CAR 16:0;OH

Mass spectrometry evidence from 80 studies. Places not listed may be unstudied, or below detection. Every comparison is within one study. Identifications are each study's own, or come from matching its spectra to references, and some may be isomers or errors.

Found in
blood plasma (Homo sapiens): 7 studies
blood plasma (Mus musculus): 7 studies
blood serum (Mus musculus): 7 studies
liver (Mus musculus): 6 studies
blood serum (Homo sapiens): 3 studies
heart (Mus musculus): 3 studies
blood plasma (Rattus norvegicus): 3 studies
skeletal muscle (Bos taurus): 2 studies
lung (Mus musculus): 2 studies
kidney (Mus musculus): 2 studies
feces (Mus musculus): 2 studies
right ventricle (Ovis aries): 2 studies
blood serum (Rattus norvegicus): 2 studies
right ventricle (Rattus norvegicus): 2 studies
blood serum (Bos taurus): 1 study
larva (Danio rerio): 1 study
glioma neurospheres (Homo sapiens): 1 study
urine (Homo sapiens): 1 study
blood (Homo sapiens): 1 study
GSC 8-11 cells (Homo sapiens): 1 study
skeletal muscle (Homo sapiens): 1 study
muscle (Homo sapiens): 1 study
melanoma xenograft tumor (Homo sapiens with Mus musculus): 1 study
induced pluripotent stem cells (Homo sapiens): 1 study
pluripotent stem cells (Homo sapiens): 1 study
definitive endoderm (Homo sapiens): 1 study
anterior foregut endoderm (Homo sapiens): 1 study
lung progenitor cells (Homo sapiens): 1 study
feces (Homo sapiens): 1 study
neutrophils (Homo sapiens): 1 study
thyroid (Homo sapiens): 1 study
left ventricle (Homo sapiens): 1 study
kidney (Homo sapiens): 1 study
brain (Mus musculus): 1 study
CD8 T cells (Mus musculus): 1 study
soleus muscle (Mus musculus): 1 study
quadriceps muscle (Mus musculus): 1 study
bone marrow (Mus musculus): 1 study
hypothalamus (Mus musculus): 1 study
nucleus accumbens (Mus musculus): 1 study
skeletal muscle (Mus musculus): 1 study
soft tissue sarcoma (Mus musculus): 1 study
blood plasma (Mus musculus with Plasmodium chabaudi): 1 study
colon (Mus musculus): 1 study
spleen (Mus musculus): 1 study
skeletal muscle (tibialis anterior) (Mus musculus): 1 study
skeletal muscle (upper arm) (Mus musculus): 1 study
intestinal epithelial cells (Mus musculus): 1 study
cecal contents (Mus musculus): 1 study
cecal contents (Mus musculus with Eggerthella lenta): 1 study
large intestine contents (Mus musculus): 1 study
large intestine contents (Mus musculus with Eggerthella lenta): 1 study
small intestine contents (Mus musculus): 1 study
small intestine contents (Mus musculus with Eggerthella lenta): 1 study
peripheral blood mononuclear cells (Mus musculus): 1 study
spleen macrophages (Mus musculus): 1 study
liver macrophages (Mus musculus): 1 study
small intestine (Mus musculus): 1 study
colon mucosa (Mus musculus): 1 study
inguinal adipose tissue (Mus musculus): 1 study
perigonadal adipose tissue (Mus musculus): 1 study
cerebral cortex (Mus musculus): 1 study
gastrocnemius muscle (Mus musculus): 1 study
blood serum (Oncorhynchus mykiss): 1 study
intestine (Rattus norvegicus): 1 study
hippocampus (Rattus norvegicus): 1 study
cortex (Rattus norvegicus): 1 study
hypothalamus (Rattus norvegicus): 1 study
gastrocnemius muscle (Rattus norvegicus): 1 study
skeletal muscle (vastus lateralis) (Rattus norvegicus): 1 study
heart (Rattus norvegicus): 1 study
kidney (Rattus norvegicus): 1 study
adrenal gland (Rattus norvegicus): 1 study
colon (Rattus norvegicus): 1 study
spleen (Rattus norvegicus): 1 study
ovary (Rattus norvegicus): 1 study
lung (Rattus norvegicus): 1 study
small intestine (Rattus norvegicus): 1 study
liver (Rattus norvegicus): 1 study
brown adipose tissue (Rattus norvegicus): 1 study
white adipose tissue (Rattus norvegicus): 1 study
vena cava (Rattus norvegicus): 1 study
feces (microbial community with Homo sapiens): 1 study

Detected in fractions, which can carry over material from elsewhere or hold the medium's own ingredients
endometrial mesenchymal stem cells, culture medium (Homo sapiens): 1 study
skeletal muscle, mitochondria (Homo sapiens): 1 study
heart interstitial fluid, interstitial fluid (Mus musculus): 1 study
kidney interstitial fluid, interstitial fluid (Mus musculus): 1 study
liver interstitial fluid, interstitial fluid (Mus musculus): 1 study

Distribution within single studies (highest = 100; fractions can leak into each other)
Mus musculus: heart 100, lung 11, kidney 8, liver 2
Mus musculus: heart interstitial fluid interstitial fluid 100, liver interstitial fluid interstitial fluid 52, kidney interstitial fluid interstitial fluid 49, lung interstitial fluid interstitial fluid 4

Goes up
adrenal gland of young adult female F344 rats | 8 weeks of endurance training vs sedentary control, females | 1.5-fold (n=5)
plasma of young adult volunteers | immediately after 90-minute run vs before run | 1.6-fold (n=19)
plasma of young adult volunteers | 60 min after 90-minute run vs before run | 1.9-fold (n=19)
plasma of mice bearing A375 human melanoma xenografts | long-chain triglyceride ketogenic diet vs control diet | 1.9-fold (n=11)
plasma of mice bearing WM3000 human melanoma xenografts | long-chain triglyceride ketogenic diet vs control diet | 1.6-fold (n=12)
plasma of mice bearing WM3000 human melanoma xenografts | LCT-MCT ketogenic diet vs control diet | 2-fold (n=12)
plasma of mice bearing WM3311 human melanoma xenografts | long-chain triglyceride ketogenic diet vs control diet | 1.9-fold (n=10)
plasma of mice bearing WM47 human melanoma xenografts | long-chain triglyceride ketogenic diet vs control diet | 1.7-fold (n=7)
serum of female C57BL/6J mice bearing subcutaneous tumors | low-fiber purified diet vs chow, both with anti-PD-1 | 1.8-fold (n=8)
serum of male C57BL/6 STAM-model mice at 7 weeks of age | STZ plus high-fat diet (STAM) vs control at 7 weeks of age | 3.3-fold (n=5)
intestinal epithelial cells from the proximal small intestine of adult Dars2 fl/fl mice | Dars2 knockout vs control, both Dars2 fl/fl mice given tamoxifen | 25-fold (n=8)
human adjacent normal kidney tissue from patients with clear cell renal cell carcinoma | warm ischaemia (10-60 min) after resection vs intraoperative in vivo sampling | 3.5-fold (n=5)
whole 7-day-old zebrafish larvae | ndufs2-/- vs wild type | quantified only in ndufs2 mutant (n=3)
liver of adult mice with AAV-mediated hepatocyte Cox10 deletion or floxed controls | Cox10 knockout vs Cox10 floxed control | 7.5-fold (n=5)
WM3311 human melanoma xenograft tumors in mice | long-chain triglyceride ketogenic diet vs control diet | 1.8-fold (n=9)
WM3311 human melanoma xenograft tumors in mice | LCT-MCT ketogenic diet vs control diet | 1.6-fold (n=9)
WM47 human melanoma xenograft tumors in mice | long-chain triglyceride ketogenic diet vs control diet | 1.5-fold (n=7)
right ventricle heart tissue of near-term fetal and newborn sheep | newborn (day of birth) vs near-term fetus (gestational day 142) | 22-fold (n=7)
spleen of mice | 7 Gy irradiation vs not irradiated, both saline-infused | 2.1-fold (n=4)
spleen of mice | 8 Gy irradiation vs not irradiated, both saline-infused | 2.3-fold (n=4)
ventricles of approximately 20-week-old female FVB/N mice | dnPI3K transgene (homozygous) vs non-transgenic, females | 3.3-fold (n=11)
ventricles of approximately 20-week-old female FVB/N mice | dnPI3K transgene (heterozygous) vs non-transgenic, females | 3.5-fold (n=10)
ventricles of approximately 20-week-old male FVB/N mice | dnPI3K transgene (heterozygous) vs non-transgenic, males | 5-fold (n=10)

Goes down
atria of approximately 20-week-old male FVB/N mice | dnPI3K transgene (homozygous) vs non-transgenic, males | 2-fold (n=7)
blood plasma of LDLR-/- mice fed a high-fat high-sucrose diet | caloric restriction vs no restriction | 2.8-fold (n=5)
feces of adult male C57BL/6 mice | specific pathogen free microbiota vs germ-free | 18-fold (n=6)
cultured human fibroblasts from patients | 5 days low serum vs standard culture, patient fibroblasts | 7.5-fold (n=7)
galea homogenate supernatant from C57BL/6J mice with S. aureus craniotomy infection | day 14 vs day 3 post-infection | 2-fold (n=5)
cooked pectoralis profundus muscle of Black Angus cattle | pasture-finished vs grain-finished | 1.7-fold (n=18)
ventricles of approximately 20-week-old female FVB/N mice | caPI3K transgene (heterozygous) vs non-transgenic, females | 2.2-fold (n=9)

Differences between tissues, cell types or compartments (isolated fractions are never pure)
Homo sapiens | ccRCC tumour vs adjacent normal kidney, both sampled intraoperatively in vivo | 6.7-fold lower (n=5)
Mus musculus tissue homogenate supernatant | galea vs brain, day 3 post-infection | 7.8-fold higher (n=5)
Mus musculus | kidney vs heart | 17-fold lower (n=8)
Mus musculus interstitial fluid | kidney vs heart interstitial fluid | 2.8-fold lower (n=8)
Mus musculus | liver vs heart | 50-fold lower (n=8)
Mus musculus interstitial fluid | liver vs heart interstitial fluid | 2.8-fold lower (n=8)
Mus musculus | lung vs heart | 8.5-fold lower (n=7)
Mus musculus interstitial fluid | lung vs heart interstitial fluid | 20-fold lower (n=8)